**Nudt4 (Diphosphoinositol polyphosphate phosphohydrolase 2) in Rattus norvegicus**

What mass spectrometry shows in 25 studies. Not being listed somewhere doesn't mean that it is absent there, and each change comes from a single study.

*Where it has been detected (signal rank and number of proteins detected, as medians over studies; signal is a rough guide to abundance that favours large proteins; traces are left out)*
- INS-1 832/13 cells	no. 690 of 3200 (1 study)
- kidney	no. 1800 of 7300 (3 studies, 830 to 3700)
- right atrium	no. 1600 of 5700 (1 study)
- left atrium	no. 1700 of 5600 (1 study)
- PC12 cells	no. 1000 of 1900 (1 study)
- lateral septum	no. 1800 of 3800 (1 study)
- testis	no. 1600 of 2900 (2 studies, 1500 to 1600)
- right ventricle	no. 2200 of 5300 (1 study)
- spinal cord	no. 2100 of 4900 (3 studies, 1200 to 2800)
- frontal cortex	no. 2400 of 5800 (2 studies, 2100 to 2800)
- liver	no. 2600 of 5900 (2 studies, 1700 to 3400)
- kidney tubules	no. 2800 of 5900 (1 study)
- heart left ventricle	no. 2200 of 3900 (1 study)
- left ventricle	no. 2700 of 5400 (1 study)
- brain	no. 2000 of 2800 (3 studies, 1900 to 5200)
- trigeminal ganglion	no. 2600 of 4800 (1 study)
- heart	no. 3000 of 5500 (4 studies, 1700 to 4700)
- lung	no. 3800 of 6400 (2 studies, 1100 to 6400)
- primitive heart tube	no. 4200 of 7100 (1 study)
- INS-1E cells	no. 5000 of 10000 (1 study)
- heart primordium	no. 4800 of 7200 (1 study)

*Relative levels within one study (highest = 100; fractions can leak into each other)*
- right atrium 100, left atrium 79, right ventricle 60, left ventricle 33
- lung 100, heart 49, testis 39, brain 28, down to liver 9
- tumor cell spheroids 100, angiotumoroids 34, microvascular fragment spheroids 24
- fractions of INS-1E cells: cytoplasm 100, whole 28

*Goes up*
- hearts of young Sprague-Dawley rats, males and females pooled | doxorubicin vs saline | 1.5× (n=6)

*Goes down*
- angiotumoroids of primary rat breast tumor cells co-cultured with adipose-derived microvascular fragments in low-attachment culture vs spheroids of primary rat breast tumor cells grown in low-attachment culture | angiotumoroid (tumor cells plus microvascular fragments) vs tumor cell spheroid | 2.6× (n=4)
- rat PC12 cells (total cell lysate) | ATG5 knockout vs wild type | 2.1× (n=3)

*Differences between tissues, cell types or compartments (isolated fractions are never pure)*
- Rattus norvegicus INS-1E cells | cytoplasm vs total lysate | 2.7× higher (n=3)
- Rattus norvegicus | kidney vs lung | 2.5× lower (n=8, technical repeats)
- Rattus norvegicus | tubules vs glomeruli, after ex vivo perifusion | 3.9× higher (n=3)
- heart tissue of rats | left atrium vs left ventricle | 2.4× higher (n=3)
- Rattus norvegicus | testis vs liver, both fresh frozen | 4.4× higher (n=4)